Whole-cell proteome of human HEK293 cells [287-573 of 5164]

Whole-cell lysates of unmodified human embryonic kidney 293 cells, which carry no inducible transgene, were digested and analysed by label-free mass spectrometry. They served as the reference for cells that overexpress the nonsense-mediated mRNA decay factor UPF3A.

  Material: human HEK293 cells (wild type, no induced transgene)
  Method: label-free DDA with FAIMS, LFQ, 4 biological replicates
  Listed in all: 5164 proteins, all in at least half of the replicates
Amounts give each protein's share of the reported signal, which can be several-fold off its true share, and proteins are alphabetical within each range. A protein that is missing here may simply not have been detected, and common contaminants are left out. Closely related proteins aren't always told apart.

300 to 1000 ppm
  AARS1 Alanine--tRNA ligase, cytoplasmic
  ACAT1 Acetyl-CoA acetyltransferase, mitochondrial
  ACAT2 Acetyl-CoA acetyltransferase, cytosolic
  ACO2 Aconitate hydratase, mitochondrial
  ACOT7 Cytosolic acyl coenzyme A thioester hydrolase
  ADH5 Alcohol dehydrogenase class-3
  ADSL Adenylosuccinate lyase
  ADSS2 Adenylosuccinate synthetase isozyme 2
  AHSA1 Activator of 90 kDa heat shock protein ATPase homolog 1
  AIFM1 Apoptosis-inducing factor 1, mitochondrial
  ALDH18A1 Delta-1-pyrroline-5-carboxylate synthase
  ALDH1A2 Retinal dehydrogenase 2
  ALDH4A1 Delta-1-pyrroline-5-carboxylate dehydrogenase, mitochondrial
  ALDH9A1 4-trimethylaminobutyraldehyde dehydrogenase
  ALYREF THO complex subunit 4
  ANP32B Acidic leucine-rich nuclear phosphoprotein 32 family member B
  ANXA5 Annexin A5
  ANXA6 Annexin A6
  APEX1 DNA repair nuclease/redox regulator APEX1
  ARF1/ARF3 ADP-ribosylation factor 1
  ARHGDIA Rho GDP-dissociation inhibitor 1
  ARPC2 Actin-related protein 2/3 complex subunit 2
  ATAD3A ATPase family AAA domain-containing protein 3A
  ATIC Bifunctional purine biosynthesis protein ATIC
  ATP1A1 Sodium/potassium-transporting ATPase subunit alpha-1
  ATP2A2 Sarcoplasmic/endoplasmic reticulum calcium ATPase 2
  ATP5F1C ATP synthase F(1) complex subunit gamma, mitochondrial
  ATP5IF1 ATPase inhibitor, mitochondrial
  ATP5PB ATP synthase peripheral stalk subunit b, mitochondrial
  BCAP31 B-cell receptor-associated protein 31
  BRIX1 Ribosome biogenesis protein BRX1 homolog
  BTF3 Transcription factor BTF3
  BTF3L4 Transcription factor BTF3 homolog 4
  BUB3 Mitotic checkpoint protein BUB3
  CALU Calumenin
  CAND1 Cullin-associated NEDD8-dissociated protein 1
  CAPRIN1 Caprin-1
  CAPZA1 F-actin-capping protein subunit alpha-1
  CBR1 Carbonyl reductase [NADPH] 1
  CBX3 Chromobox protein homolog 3
  CBX5 Chromobox protein homolog 5
  CDC37 Hsp90 co-chaperone Cdc37
  CKAP4 Cytoskeleton-associated protein 4
  CLIC1 Chloride intracellular channel protein 1
  COPA Coatomer subunit alpha
  COPB1 Coatomer subunit beta
  CORO1C Coronin-1C
  COX4I1 Cytochrome c oxidase subunit 4 isoform 1, mitochondrial
  CTBP2 C-terminal-binding protein 2
  CTPS1 CTP synthase 1
  CTTN Src substrate cortactin
  CYB5B Cytochrome b5 type B
  CYB5R3 NADH-cytochrome b5 reductase 3
  DBN1 Drebrin
  DDB1 DNA damage-binding protein 1
  DDOST Dolichyl-diphosphooligosaccharide--protein glycosyltransferase 48 kDa subunit
  DDX1 ATP-dependent RNA helicase DDX1
  DDX17 Probable ATP-dependent RNA helicase DDX17
  DDX3X/DDX3Y ATP-dependent RNA helicase DDX3X
  DDX6 Probable ATP-dependent RNA helicase DDX6
  DHX15 ATP-dependent RNA helicase DHX15
  DKC1 H/ACA ribonucleoprotein complex subunit DKC1
  DLD Dihydrolipoyl dehydrogenase, mitochondrial
  DNAJA1 DnaJ homolog subfamily A member 1
  DNPH1 5-hydroxymethyl-dUMP N-hydrolase
  DSTN Destrin
  DYNC1H1 Cytoplasmic dynein 1 heavy chain 1
  ECHS1 Enoyl-CoA hydratase, mitochondrial
  ECPAS Proteasome adapter and scaffold protein ECM29
  EDF1 Endothelial differentiation-related factor 1
  EEF1B2 Elongation factor 1-beta
  EFTUD2 116 kDa U5 small nuclear ribonucleoprotein component
  EIF2S1 Eukaryotic translation initiation factor 2 subunit 1
  EIF2S2 Eukaryotic translation initiation factor 2 subunit 2
  EIF2S3/EIF2S3B Eukaryotic translation initiation factor 2 subunit 3
  EIF3B Eukaryotic translation initiation factor 3 subunit B
  EIF3E Eukaryotic translation initiation factor 3 subunit E
  EIF3G Eukaryotic translation initiation factor 3 subunit G
  EIF3H Eukaryotic translation initiation factor 3 subunit H
  EIF3I Eukaryotic translation initiation factor 3 subunit I
  EIF3M Eukaryotic translation initiation factor 3 subunit M
  EIF4A3 Eukaryotic initiation factor 4A-III
  EIF4B Eukaryotic translation initiation factor 4B
  EIF4E Eukaryotic translation initiation factor 4E
  EIF4H Eukaryotic translation initiation factor 4H
  EIF6 Eukaryotic translation initiation factor 6
  ELAVL1 ELAV-like protein 1
  ENAH Protein enabled homolog
  EPPK1 Epiplakin
  EPRS1 Bifunctional glutamate/proline--tRNA ligase
  ESD S-formylglutathione hydrolase
  ETFB Electron transfer flavoprotein subunit beta
  EWSR1 RNA-binding protein EWS
  FARSA Phenylalanine--tRNA ligase alpha subunit
  FEN1 Flap endonuclease 1
  FLNA Filamin-A
  FSCN1 Fascin
  FUBP1 Far upstream element-binding protein 1
  GATD3 Glutamine amidotransferase-like class 1 domain-containing protein 3, mitochondrial
  GLO1 Lactoylglutathione lyase
  GLRX3 Glutaredoxin-3
  GMEB2 Glucocorticoid modulatory element-binding protein 2
  GOT1 Aspartate aminotransferase, cytoplasmic
  GSPT1 Eukaryotic peptide chain release factor GTP-binding subunit ERF3A
  GSPT2 Eukaryotic peptide chain release factor GTP-binding subunit ERF3B
  GSR Glutathione reductase, mitochondrial
  GSTO1 Glutathione S-transferase omega-1
  HACD3 Very-long-chain (3R)-3-hydroxyacyl-CoA dehydratase 3
  HARS1 Histidine--tRNA ligase, cytoplasmic
  HDGFL2 Hepatoma-derived growth factor-related protein 2
  HNRNPF Heterogeneous nuclear ribonucleoprotein F
  HNRNPH3 Heterogeneous nuclear ribonucleoprotein H3
  HNRNPUL1 Heterogeneous nuclear ribonucleoprotein U-like protein 1
  HPRT1 Hypoxanthine-guanine phosphoribosyltransferase
  HSD17B10 3-hydroxyacyl-CoA dehydrogenase type-2
  HSPA4 Heat shock 70 kDa protein 4
  HSPH1 Heat shock protein 105 kDa
  IGF2BP1 Insulin-like growth factor 2 mRNA-binding protein 1
  IMPDH2 Inosine-5'-monophosphate dehydrogenase 2
  IPO7 Importin-7
  IQGAP1 Ras GTPase-activating-like protein IQGAP1
  IRS4 Insulin receptor substrate 4
  ISOC1 Isochorismatase domain-containing protein 1
  KEAP1 Kelch-like ECH-associated protein 1
  KHDRBS1 KH domain-containing, RNA-binding, signal transduction-associated protein 1
  KIFC1 Kinesin-like protein KIFC1
  KPNA6 Importin subunit alpha-7
  KRT18 Keratin, type I cytoskeletal 18
  LBR Delta(14)-sterol reductase LBR
  LONP1 Lon protease homolog, mitochondrial
  LRPPRC Leucine-rich PPR motif-containing protein, mitochondrial
  LRRC7 Leucine-rich repeat-containing protein 7
  LTA4H Leukotriene A-4 hydrolase
  LUC7L2 Putative RNA-binding protein Luc7-like 2
  MACROH2A1 Core histone macro-H2A.1
  MAP4 Microtubule-associated protein 4
  MAPRE1 Microtubule-associated protein RP/EB family member 1
  MARCKSL1 MARCKS-related protein
  MARS1 Methionine--tRNA ligase, cytoplasmic
  MAT2A S-adenosylmethionine synthase isoform type-2
  MATR3 Matrin-3
  MBIP MAP3K12-binding inhibitory protein 1
  MDH1 Malate dehydrogenase, cytoplasmic
  MEX3D RNA-binding protein MEX3D
  MT-CO2 Cytochrome c oxidase subunit 2
  MTAP S-methyl-5'-thioadenosine phosphorylase
  MYBBP1A Myb-binding protein 1A
  MYH10 Myosin-10
  MYL6 Myosin light polypeptide 6
  NAMPT Nicotinamide phosphoribosyltransferase
  NARS1 Asparagine--tRNA ligase, cytoplasmic
  NASP Nuclear autoantigenic sperm protein
  NDRG1 Protein NDRG1
  NMD3 60S ribosomal export protein NMD3
  NOLC1 Nucleolar and coiled-body phosphoprotein 1
  NPEPPS Puromycin-sensitive aminopeptidase
  NUCKS1 Nuclear ubiquitous casein and cyclin-dependent kinase substrate 1
  OLA1 Obg-like ATPase 1
  PC Pyruvate carboxylase, mitochondrial
  PCNT Pericentrin
  PDCD6IP Programmed cell death 6-interacting protein
  PDIA6 Protein disulfide-isomerase A6
  PELP1 Proline-, glutamic acid- and leucine-rich protein 1
  PFAS Phosphoribosylformylglycinamidine synthase
  PFKP ATP-dependent 6-phosphofructokinase, platelet type
  PGAM5 Serine/threonine-protein phosphatase PGAM5, mitochondrial
  PGRMC1 Membrane-associated progesterone receptor component 1
  PITPNB Phosphatidylinositol transfer protein beta isoform
  PLS3 Plastin-3
  POLR1E DNA-directed RNA polymerase I subunit RPA49
  PPIF Peptidyl-prolyl cis-trans isomerase F, mitochondrial
  PPP1CA Serine/threonine-protein phosphatase PP1-alpha catalytic subunit
  PPP2CB Serine/threonine-protein phosphatase 2A catalytic subunit beta isoform
  PRDX4 Peroxiredoxin-4
  PRKCSH Glucosidase 2 subunit beta
  PRKDC DNA-dependent protein kinase catalytic subunit
  PRMT1 Protein arginine N-methyltransferase 1
  PRMT5 Protein arginine N-methyltransferase 5
  PRPF19 Pre-mRNA-processing factor 19
  PRPF8 Pre-mRNA-processing-splicing factor 8
  PSAT1 Phosphoserine aminotransferase
  PSIP1 PC4 and SFRS1-interacting protein
  PSMA1 Proteasome subunit alpha type-1
  PSMA3 Proteasome subunit alpha type-3
  PSMA6 Proteasome subunit alpha type-6
  PSMA7 Proteasome subunit alpha type-7
  PSMB1 Proteasome subunit beta type-1
  PSMB3 Proteasome subunit beta type-3
  PSMB4 Proteasome subunit beta type-4
  PSMB5 Proteasome subunit beta type-5
  PSMB6 Proteasome subunit beta type-6
  PSME3 Proteasome activator complex subunit 3
  PTMS Parathymosin
  PUF60 Poly(U)-binding-splicing factor PUF60
  RAB11B Ras-related protein Rab-11B
  RAB6A Ras-related protein Rab-6A
  RAB8A Ras-related protein Rab-8A
  RAC1 Ras-related C3 botulinum toxin substrate 1
  RAP1B/RAP1BL Ras-related protein Rap-1b
  RBBP4 Histone-binding protein RBBP4
  RBM10 RNA-binding protein 10
  RBM8A RNA-binding protein 8A
  RCC2 Protein RCC2
  RCN1 Reticulocalbin-1
  RCN2 Reticulocalbin-2
  REEP5 Receptor expression-enhancing protein 5
  RPA1 Replication protein A 70 kDa DNA-binding subunit
  RPA2 Replication protein A 32 kDa subunit
  RPL34 Large ribosomal subunit protein eL34
  RPL38 Large ribosomal subunit protein eL38
  RPL9 Large ribosomal subunit protein uL6
  RPN1 Dolichyl-diphosphooligosaccharide--protein glycosyltransferase subunit 1
  RPS12 Small ribosomal subunit protein eS12
  RPS15 Small ribosomal subunit protein uS19
  RPS24 Small ribosomal subunit protein eS24
  RPS27L Ribosomal protein eS27-like
  RPS29 Small ribosomal subunit protein uS14
  RTCB RNA-splicing ligase RtcB homolog
  RTN4 Reticulon-4
  RTTN Rotatin
  RUVBL1 RuvB-like 1
  RUVBL2 RuvB-like 2
  SAE1 SUMO-activating enzyme subunit 1
  SAFB Scaffold attachment factor B1
  SARNP SAP domain-containing ribonucleoprotein
  SCAMP1 Secretory carrier-associated membrane protein 1
  SERPINH1 Serpin H1
  SF3A1 Splicing factor 3A subunit 1
  SF3A2 Splicing factor 3A subunit 2
  SF3B1 Splicing factor 3B subunit 1
  SF3B2 Splicing factor 3B subunit 2
  SKP1 S-phase kinase-associated protein 1
  SLC1A5 Neutral amino acid transporter B(0)
  SLC25A3 Solute carrier family 25 member 3
  SMC3 Structural maintenance of chromosomes protein 3
  SND1 Staphylococcal nuclease domain-containing protein 1
  SNRNP40 U5 small nuclear ribonucleoprotein 40 kDa protein
  SNRNP70 U1 small nuclear ribonucleoprotein 70 kDa
  SNRPA U1 small nuclear ribonucleoprotein A
  SNRPD1 Small nuclear ribonucleoprotein Sm D1
  SNRPD2 Small nuclear ribonucleoprotein Sm D2
  SNRPD3 Small nuclear ribonucleoprotein Sm D3
  SNRPE Small nuclear ribonucleoprotein E
  SNRPG/SNRPGP15 Small nuclear ribonucleoprotein G
  SNRPN/SNRPB Small nuclear ribonucleoprotein-associated protein N
  SOD1 Superoxide dismutase [Cu-Zn]
  SORD Sorbitol dehydrogenase
  SRM Spermidine synthase
  SRP14 Signal recognition particle 14 kDa protein
  SRP9 Signal recognition particle 9 kDa protein
  SRRM2 Serine/arginine repetitive matrix protein 2
  SRSF1 Serine/arginine-rich splicing factor 1
  SRSF6 Serine/arginine-rich splicing factor 6
  SRSF9 Serine/arginine-rich splicing factor 9
  SSBP1 Single-stranded DNA-binding protein, mitochondrial
  SSRP1 FACT complex subunit SSRP1
  STRAP Serine-threonine kinase receptor-associated protein
  SUPT16H FACT complex subunit SPT16
  SYNE1 Nesprin-1
  TALDO1 Transaldolase
  TBCA Tubulin-specific chaperone A
  TCOF1 Treacle protein
  THOC3 THO complex subunit 3
  THRAP3 Thyroid hormone receptor-associated protein 3
  TLN1 Talin-1
  TMA7 Translation machinery-associated protein 7
  TMPO Lamina-associated polypeptide 2, isoform alpha
  TOMM20 Mitochondrial import receptor subunit TOM20 homolog
  TOP2B DNA topoisomerase 2-beta
  TPM3 Tropomyosin alpha-3 chain
  TRA2B Transformer-2 protein homolog beta
  TRAP1 Heat shock protein 75 kDa, mitochondrial
  TUBB2A Tubulin beta-2A chain
  TXN Thioredoxin
  TXNDC5 Thioredoxin domain-containing protein 5
  U2AF1 Splicing factor U2AF 35 kDa subunit
  UBA2 SUMO-activating enzyme subunit 2
  UQCRC2 Cytochrome b-c1 complex subunit 2, mitochondrial
  USP14 Ubiquitin carboxyl-terminal hydrolase 14
  VARS1 Valine--tRNA ligase
  VCL Vinculin
  WARS1 Tryptophan--tRNA ligase, cytoplasmic
  WDR1 WD repeat-containing protein 1
  WDR77 Methylosome protein WDR77
  YARS1 Tyrosine--tRNA ligase, cytoplasmic
  YBX3 Y-box-binding protein 3
  ZNF207 BUB3-interacting and GLEBS motif-containing protein ZNF207